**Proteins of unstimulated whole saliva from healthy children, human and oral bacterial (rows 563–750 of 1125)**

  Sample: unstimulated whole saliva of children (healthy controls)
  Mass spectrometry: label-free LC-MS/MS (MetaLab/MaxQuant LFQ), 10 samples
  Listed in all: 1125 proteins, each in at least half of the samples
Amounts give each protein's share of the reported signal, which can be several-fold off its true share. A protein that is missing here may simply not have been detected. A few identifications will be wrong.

| Id | Accession | Description | Abundance (ppm) | Detected in |
| --- | --- | --- | --- | --- |
| SEQF3063_01528 | SEQF3063_01528 | NAD-specific glutamate dehydrogenase | 17 | 6/10 |
| RPS7 | P62081 | Small ribosomal subunit protein eS7 | 17 | 9/10 |
| SEQF2220_00720 | SEQF2220_00720 | 50S ribosomal protein L31 type B | 17 | 8/10 |
| TPPP3 | Q9BW30 | Tubulin polymerization-promoting protein family member 3 | 17 | 8/10 |
| MACROH2A1 | O75367 | Core histone macro-H2A.1 | 17 | 9/10 |
| SEQF3060_00548 | SEQF3060_00548 | Alanine dehydrogenase 2 | 17 | 6/10 |
| HADH | Q16836 | Hydroxyacyl-coenzyme A dehydrogenase, mitochondrial | 16 | 8/10 |
| SEQF1027_00050 | SEQF1027_00050 | Elongation factor Tu 2 | 16 | 6/10 |
| ERP44 | Q9BS26 | Endoplasmic reticulum resident protein 44 | 16 | 10/10 |
| RAB7A | P51149 | Ras-related protein Rab-7a | 16 | 10/10 |
| PCBP1 | Q15365 | Poly(rC)-binding protein 1 | 16 | 9/10 |
| CAND1 | Q86VP6 | Cullin-associated NEDD8-dissociated protein 1 | 16 | 7/10 |
| DHRS1 | Q96LJ7 | Dehydrogenase/reductase SDR family member 1 | 16 | 9/10 |
| SERPINB4 | P48594 | Serpin B4 | 16 | 10/10 |
| ALOX5 | P09917 | Polyunsaturated fatty acid 5-lipoxygenase | 16 | 9/10 |
| SPTAN1 | Q13813 | Spectrin alpha chain, non-erythrocytic 1 | 16 | 9/10 |
| IGLV7-43/IGLV7-46 | P04211 | Immunoglobulin lambda variable 7-43 | 16 | 8/10 |
| SEQF3178_02047 | SEQF3178_02047 | hypothetical protein | 16 | 5/10 |
| AKR1A1 | P14550 | Aldo-keto reductase family 1 member A1 | 16 | 10/10 |
| SEQF3148_03914 | SEQF3148_03914 | hypothetical protein | 16 | 9/10 |
| SEQF2430_02075 | SEQF2430_02075 | 2,3-bisphosphoglycerate-dependent phosphoglycerate mutase | 16 | 6/10 |
| SEQF1239_00480 | SEQF1239_00480 | hypothetical protein | 16 | 6/10 |
| ALOX12 | P18054 | Polyunsaturated fatty acid lipoxygenase ALOX12 | 16 | 10/10 |
| RPS8 | P62241 | Small ribosomal subunit protein eS8 | 16 | 9/10 |
| SEQF1899_01931 | SEQF1899_01931 | Malate dehydrogenase | 16 | 7/10 |
| PTPRC | P08575 | Receptor-type tyrosine-protein phosphatase C | 15 | 9/10 |
| SEQF3177_01126 | SEQF3177_01126 | 30S ribosomal protein S8 | 15 | 8/10 |
| COX4I1 | P13073 | Cytochrome c oxidase subunit 4 isoform 1, mitochondrial | 15 | 7/10 |
| CALM3/CALM2/CALM1 | P0DP25 | Calmodulin-3 | 15 | 8/10 |
| GOT2 | P00505 | Aspartate aminotransferase, mitochondrial | 15 | 10/10 |
| SEQF2920_00083 | SEQF2920_00083 | Triosephosphate isomerase | 15 | 5/10 |
| PYGB | P11216 | Glycogen phosphorylase, brain form | 15 | 10/10 |
| SERPINB6 | P35237 | Serpin B6 | 15 | 10/10 |
| PPA1 | Q15181 | Inorganic pyrophosphatase | 15 | 8/10 |
| UQCRC2 | P22695 | Cytochrome b-c1 complex subunit 2, mitochondrial | 15 | 10/10 |
| NPM1 | P06748 | Nucleophosmin | 15 | 10/10 |
| KRT8 | P05787 | Keratin, type II cytoskeletal 8 | 15 | 10/10 |
| RPL3 | P39023 | Large ribosomal subunit protein uL3 | 15 | 10/10 |
| SEQF2482_02016 | SEQF2482_02016 | hypothetical protein | 15 | 7/10 |
| PTGR1 | Q14914 | Prostaglandin reductase 1 | 15 | 9/10 |
| CAPZA1 | P52907 | F-actin-capping protein subunit alpha-1 | 15 | 8/10 |
| UBE2L3 | P68036 | Ubiquitin-conjugating enzyme E2 L3 | 15 | 8/10 |
| SEQF1616_02010 | SEQF1616_02010 | S-layer protein SlpA | 15 | 6/10 |
| SEQF3178_01705 | SEQF3178_01705 | Fructose-bisphosphate aldolase class 1 | 15 | 6/10 |
| IL18 | Q14116 | Interleukin-18 | 15 | 10/10 |
| SEQF2430_01104 | SEQF2430_01104 | Formate acetyltransferase 1 | 14 | 7/10 |
| IGLV1-40 | P01703 | Immunoglobulin lambda variable 1-40 | 14 | 8/10 |
| UQCRC1 | P31930 | Cytochrome b-c1 complex subunit 1, mitochondrial | 14 | 9/10 |
| SEQF1032_03540 | SEQF1032_03540 | Isocitrate dehydrogenase | 14 | 9/10 |
| IGKV1-8 | A0A0C4DH67 | Immunoglobulin kappa variable 1-8 | 14 | 9/10 |
| SEQF3022_01357 | SEQF3022_01357 | Outer membrane porin protein | 14 | 7/10 |
| PSMA3 | P25788 | Proteasome subunit alpha type-3 | 14 | 10/10 |
| SEQF1142_01199 | SEQF1142_01199 | hypothetical protein | 14 | 6/10 |
| UGP2 | Q16851 | UTP--glucose-1-phosphate uridylyltransferase | 14 | 8/10 |
| DLD | P09622 | Dihydrolipoyl dehydrogenase, mitochondrial | 14 | 8/10 |
| MAB21L4 | Q08AI8 | Protein mab-21-like 4 | 14 | 10/10 |
| SEQF2444_00291 | SEQF2444_00291 | Outer membrane porin F | 14 | 5/10 |
| PSMA1 | P25786 | Proteasome subunit alpha type-1 | 14 | 9/10 |
| TAGLN2 | P37802 | Transgelin-2 | 14 | 10/10 |
| ACAT2 | Q9BWD1 | Acetyl-CoA acetyltransferase, cytosolic | 14 | 10/10 |
| PLOD1 | Q02809 | Procollagen-lysine,2-oxoglutarate 5-dioxygenase 1 | 14 | 9/10 |
| SEQF1159_00460 | SEQF1159_00460 | Methylmalonyl-CoA carboxyltransferase 5S subunit | 14 | 8/10 |
| SEQF2686_01271 | SEQF2686_01271 | 50S ribosomal protein L31 type B | 14 | 6/10 |
| SEQF1076_00677 | SEQF1076_00677 | Alkyl hydroperoxide reductase subunit C | 14 | 6/10 |
| RPS6 | P62753 | Small ribosomal subunit protein eS6 | 14 | 10/10 |
| PFKL | Q5R7V5 | ATP-dependent 6-phosphofructokinase, liver type | 14 | 10/10 |
| SEQF2450_00610 | SEQF2450_00610 | 2,3-bisphosphoglycerate-dependent phosphoglycerate mutase | 14 | 9/10 |
| RPL23 | P62829 | Large ribosomal subunit protein uL14 | 14 | 9/10 |
| GLUD1/GLUD2 | P00367 | Glutamate dehydrogenase 1, mitochondrial | 14 | 7/10 |
| CAPN2 | P17655 | Calpain-2 catalytic subunit | 14 | 10/10 |
| VPS29 | Q9UBQ0 | Vacuolar protein sorting-associated protein 29 | 14 | 10/10 |
| SEQF2777_00408 | SEQF2777_00408 | Putative endo-beta-N-acetylglucosaminidase | 14 | 5/10 |
| SEQF1142_00297 | SEQF1142_00297 | Malate dehydrogenase | 14 | 8/10 |
| RPN2 | P04844 | Dolichyl-diphosphooligosaccharide--protein glycosyltransferase subunit 2 | 13 | 6/10 |
| EIF4A1/EIF4A2 | P60842 | Eukaryotic initiation factor 4A-I | 13 | 7/10 |
| HSPA9 | P38646 | Stress-70 protein, mitochondrial | 13 | 9/10 |
| SEQF3178_00825 | SEQF3178_00825 | Peptidoglycan-associated lipoprotein | 13 | 7/10 |
| YWHAG | P61981 | 14-3-3 protein gamma | 13 | 7/10 |
| RPL11 | P62913 | Large ribosomal subunit protein uL5 | 13 | 8/10 |
| PDCD6 | O75340 | Programmed cell death protein 6 | 13 | 10/10 |
| CCT7 | Q99832 | T-complex protein 1 subunit eta | 13 | 10/10 |
| CD177 | Q8N6Q3 | CD177 antigen | 13 | 7/10 |
| SEQF2243_01019 | SEQF2243_01019 | Elongation factor Tu | 13 | 8/10 |
| PGLYRP1 | O75594 | Peptidoglycan recognition protein 1 | 13 | 8/10 |
| SEQF1989_00437 | SEQF1989_00437 | TonB-dependent receptor SusC | 13 | 7/10 |
| RPL15 | P61313 | Large ribosomal subunit protein eL15 | 13 | 10/10 |
| ARPC3 | O15145 | Actin-related protein 2/3 complex subunit 3 | 13 | 9/10 |
| SEQF2917_02451 | SEQF2917_02451 | Pyruvate, phosphate dikinase | 13 | 6/10 |
| PSMA2 | P25787 | Proteasome subunit alpha type-2 | 13 | 10/10 |
| LYPD3 | O95274 | Ly6/PLAUR domain-containing protein 3 | 13 | 8/10 |
| SEQF3096_00423 | SEQF3096_00423 | 50S ribosomal protein L1 | 13 | 7/10 |
| MMP8 | P22894 | Neutrophil collagenase | 13 | 9/10 |
| SEQF1239_01454 | SEQF1239_01454 | Malate dehydrogenase | 13 | 8/10 |
| DNAJB1 | P25685 | DnaJ homolog subfamily B member 1 | 13 | 10/10 |
| IGLV8-61 | A0A075B6I0 | Immunoglobulin lambda variable 8-61 | 13 | 9/10 |
| SEQF1899_01778 | SEQF1899_01778 | 50S ribosomal protein L14 | 13 | 7/10 |
| SEQF2842_01098 | SEQF2842_01098 | NAD-specific glutamate dehydrogenase | 13 | 7/10 |
| S100P | P25815 | Protein S100-P | 12 | 10/10 |
| FERMT3 | Q86UX7 | Fermitin family homolog 3 | 12 | 9/10 |
| SEQF1494_00893 | SEQF1494_00893 | 50S ribosomal protein L7/L12 | 12 | 9/10 |
| SEQF2563_01752 | SEQF2563_01752 | 30S ribosomal protein S4 | 12 | 9/10 |
| MGP | P08493 | Matrix Gla protein | 12 | 6/10 |
| SEQF2142_00165 | SEQF2142_00165 | Copper-containing nitrite reductase | 12 | 7/10 |
| SEQF2677_02352 | SEQF2677_02352 | hypothetical protein | 12 | 6/10 |
| SMR3B | P02814 | Submaxillary gland androgen-regulated protein 3B | 12 | 8/10 |
| HLA-C | P10321 | HLA class I histocompatibility antigen, C alpha chain | 12 | 9/10 |
| SEQF2681_01007 | SEQF2681_01007 | Cytosol non-specific dipeptidase | 12 | 5/10 |
| SERPINB10 | P48595 | Serpin B10 | 12 | 9/10 |
| HMGB1/HMGB1P1 | P09429 | High mobility group protein B1 | 12 | 9/10 |
| SEQF2899_01074 | SEQF2899_01074 | 50S ribosomal protein L15 | 12 | 6/10 |
| SEQF1187_00367 | SEQF1187_00367 | 50S ribosomal protein L31 | 12 | 8/10 |
| FCN1 | O00602 | Ficolin-1 | 12 | 7/10 |
| IGHV3-13 | P01766 | Immunoglobulin heavy variable 3-13 | 12 | 9/10 |
| SEQF2978_01754 | SEQF2978_01754 | Elongation factor Tu | 12 | 8/10 |
| SEQF3051_01213 | SEQF3051_01213 | 30S ribosomal protein S5 | 12 | 5/10 |
| SULT2B1 | O00204 | Sulfotransferase 2B1 | 12 | 9/10 |
| ACADVL | P49748 | Very long-chain specific acyl-CoA dehydrogenase, mitochondrial | 12 | 9/10 |
| EPHX1 | P07099 | Epoxide hydrolase 1 | 12 | 8/10 |
| SEQF2917_00967 | SEQF2917_00967 | Ornithine carbamoyltransferase | 12 | 8/10 |
| SEQF1165_01045 | SEQF1165_01045 | hypothetical protein | 12 | 5/10 |
| GANAB | Q14697 | Neutral alpha-glucosidase AB | 12 | 10/10 |
| SEQF1724_01231 | SEQF1724_01231 | Bifunctional protein PutA | 12 | 7/10 |
| SEQF1852_00867 | SEQF1852_00867 | Flavodoxin 2 | 11 | 7/10 |
| IGKV1-6/IGKV1D-39/IGKV1D-12/… | A0A0C4DH72 | Immunoglobulin kappa variable 1-6 | 11 | 9/10 |
| SEQF2430_01309 | SEQF2430_01309 | Fine tangled pili major subunit | 11 | 6/10 |
| CTSS | P25774 | Cathepsin S | 11 | 7/10 |
| SEQF3057_01600 | SEQF3057_01600 | Putative endo-beta-N-acetylglucosaminidase | 11 | 7/10 |
| SEQF1982_01516 | SEQF1982_01516 | hypothetical protein | 11 | 5/10 |
| SEQF1918_00903 | SEQF1918_00903 | Methylmalonyl-CoA mutase | 11 | 7/10 |
| RPL14 | P50914 | Large ribosomal subunit protein eL14 | 11 | 7/10 |
| PTBP1 | P26599 | Polypyrimidine tract-binding protein 1 | 11 | 10/10 |
| SEQF1677_00670 | SEQF1677_00670 | 30S ribosomal protein S2 | 11 | 6/10 |
| SEQF3178_00840 | SEQF3178_00840 | Pyruvate kinase I | 11 | 6/10 |
| RPL30 | P62888 | Large ribosomal subunit protein eL30 | 11 | 9/10 |
| CCL28 | Q9NRJ3 | C-C motif chemokine 28 | 11 | 8/10 |
| SEQF2761_01346 | SEQF2761_01346 | Elongation factor Tu | 11 | 6/10 |
| MTPN | P58546 | Myotrophin | 11 | 9/10 |
| AMY2B | P19961 | Alpha-amylase 2B | 11 | 5/10 |
| SEQF2745_00409 | SEQF2745_00409 | 50S ribosomal protein L14 | 11 | 7/10 |
| TMED2 | Q15363 | Transmembrane emp24 domain-containing protein 2 | 11 | 9/10 |
| RPL7 | P18124 | Large ribosomal subunit protein uL30 | 11 | 9/10 |
| SEQF1698_01593 | SEQF1698_01593 | Acetate kinase | 11 | 9/10 |
| RPL10 | P27635 | Large ribosomal subunit protein uL16 | 11 | 9/10 |
| PTPN6 | P29350 | Tyrosine-protein phosphatase non-receptor type 6 | 11 | 7/10 |
| SEQF3063_01487 | SEQF3063_01487 | Ferric aerobactin receptor | 11 | 7/10 |
| SEQF3022_00283 | SEQF3022_00283 | Outer membrane protein P5 | 11 | 6/10 |
| EIF4H | Q15056 | Eukaryotic translation initiation factor 4H | 11 | 8/10 |
| CORO1C | Q9ULV4 | Coronin-1C | 11 | 9/10 |
| ATP6V1B2 | P21281 | V-type proton ATPase subunit B, brain isoform | 10 | 9/10 |
| CPE | P16870 | Carboxypeptidase E | 10 | 9/10 |
| VSIG10L | Q86VR7 | V-set and immunoglobulin domain-containing protein 10-like | 10 | 8/10 |
| STIP1 | P31948 | Stress-induced-phosphoprotein 1 | 10 | 9/10 |
| SEQF1916_01627 | SEQF1916_01627 | ATP synthase subunit beta 1 | 10 | 6/10 |
| SEQF2079_01411 | SEQF2079_01411 | 50S ribosomal protein L2 | 10 | 5/10 |
| PGLYRP2 | Q96PD5 | N-acetylmuramoyl-L-alanine amidase | 10 | 7/10 |
| GARS1 | P41250 | Glycine--tRNA ligase | 10 | 10/10 |
| CLU | P10909 | Clusterin | 10 | 5/10 |
| ASAH1 | Q13510 | Acid ceramidase | 10 | 9/10 |
| KRAS | P01116 | GTPase KRas | 10 | 10/10 |
| EHD1/EHD3 | Q9H4M9 | EH domain-containing protein 1 | 10 | 9/10 |
| SEQF1165_00075 | SEQF1165_00075 | 50S ribosomal protein L1 | 10 | 9/10 |
| RPL28 | P46779 | Large ribosomal subunit protein eL28 | 10 | 10/10 |
| APMAP | Q9HDC9 | Adipocyte plasma membrane-associated protein | 10 | 9/10 |
| FLG2 | Q5D862 | Filaggrin-2 | 10 | 10/10 |
| SEQF2450_00796 | SEQF2450_00796 | 1,4-alpha-glucan branching enzyme GlgB | 10 | 6/10 |
| SUN2 | Q9UH99 | SUN domain-containing protein 2 | 10 | 8/10 |
| GNAS | P63092 | Guanine nucleotide-binding protein G(s) subunit alpha isoforms short | 10 | 9/10 |
| TXNDC17 | Q9BRA2 | Thioredoxin domain-containing protein 17 | 10 | 8/10 |
| PSAP | P07602 | Prosaposin | 10 | 7/10 |
| AKR1B10 | O60218 | Aldo-keto reductase family 1 member B10 | 10 | 9/10 |
| SEQF1914_00897 | SEQF1914_00897 | Sirohydrochlorin cobaltochelatase | 10 | 6/10 |
| ATP5F1C | P36542 | ATP synthase F(1) complex subunit gamma, mitochondrial | 9.9 | 10/10 |
| SEQF2885_02621 | SEQF2885_02621 | NADH-quinone oxidoreductase subunit 4 | 9.9 | 6/10 |
| SEQF2430_01908 | SEQF2430_01908 | Fumarate hydratase class II | 9.9 | 5/10 |
| SEQF3096_00425 | SEQF3096_00425 | 50S ribosomal protein L7/L12 | 9.9 | 5/10 |
| RAD23B | P54727 | UV excision repair protein RAD23 homolog B | 9.8 | 9/10 |
| DNAJC3 | Q13217 | DnaJ homolog subfamily C member 3 | 9.8 | 9/10 |
| RPL27 | P61353 | Large ribosomal subunit protein eL27 | 9.8 | 9/10 |
| RPL12 | P30050 | Large ribosomal subunit protein uL11 | 9.8 | 7/10 |
| C1QTNF3 | Q9BXJ4 | Complement C1q tumor necrosis factor-related protein 3 | 9.7 | 6/10 |
| SEQF2243_00635 | SEQF2243_00635 | S-layer protein SlpA | 9.7 | 7/10 |
| SEQF3057_01571 | SEQF3057_01571 | Pyruvate kinase | 9.7 | 7/10 |
| TACSTD2 | P09758 | Tumor-associated calcium signal transducer 2 | 9.7 | 8/10 |
| SEQF2922_01558 | SEQF2922_01558 | 50S ribosomal protein L9 | 9.6 | 6/10 |
| DYNC1H1 | Q14204 | Cytoplasmic dynein 1 heavy chain 1 | 9.6 | 10/10 |
| SEQF3178_01854 | SEQF3178_01854 | 2,3-bisphosphoglycerate-dependent phosphoglycerate mutase | 9.6 | 6/10 |
| OTUB1 | Q96FW1 | Ubiquitin thioesterase OTUB1 | 9.5 | 10/10 |
| SEQF2633_01118 | SEQF2633_01118 | Alkyl hydroperoxide reductase subunit C | 9.5 | 5/10 |